Guanine nucleotide exchange factor MSS4 homolog (strat) in Drosophila melanogaster [Q9VLP3]

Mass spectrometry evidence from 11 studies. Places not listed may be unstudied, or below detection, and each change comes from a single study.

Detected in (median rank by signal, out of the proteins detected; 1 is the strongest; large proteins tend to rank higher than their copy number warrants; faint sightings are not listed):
preblastoderm embryo extract | #970 of 2500 (1 study)
S2 cells | #820 of 1400 (1 study)
S2 cells (Drosophila melanogaster with Cricket paralysis virus) | #830 of 1400 (1 study)
embryo | #1000 of 1600 (1 study)
S2R+ cells | #1900 of 4200 (1 study)
testis | #2700 of 5700 (1 study)
head | #3000 of 5800 (2 studies, 2600 to 3400)
prepupa | #3700 of 6900 (1 study)

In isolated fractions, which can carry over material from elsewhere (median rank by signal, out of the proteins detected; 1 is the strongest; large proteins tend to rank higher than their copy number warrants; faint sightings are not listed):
L2-4 cells, chromatin | #360 of 3400 (1 study)
L2-4 cells, cytoplasm | #780 of 3300 (1 study)
S2 cells, lipid droplets | #930 of 4100 (1 study)

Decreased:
dissected guts of adult female Drosophila melanogaster; P. entomophila infection (16 h) vs uninfected: 2.1× (n=5)